## Atp5a1 – ATP synthase subunit alpha, Rattus norvegicus

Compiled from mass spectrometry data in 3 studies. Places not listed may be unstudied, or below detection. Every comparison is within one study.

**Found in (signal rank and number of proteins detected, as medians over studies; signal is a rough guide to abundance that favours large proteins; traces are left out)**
  R28 cells: #16 of 4200 (1 study)

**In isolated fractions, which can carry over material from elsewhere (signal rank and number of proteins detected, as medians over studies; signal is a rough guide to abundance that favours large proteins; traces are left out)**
  L6 myoblasts, membranes: #89 of 6200 (1 study)

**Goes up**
  7-day myotubes vs undifferentiated myoblasts [membrane-enriched fraction of rat L6 myoblast cell line differentiated into myotubes]: 1.4× (n=3)

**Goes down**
  Tbx18 transduction vs GFP transduction [neonatal rat ventricular myocytes in culture]: 1.3× (n=5)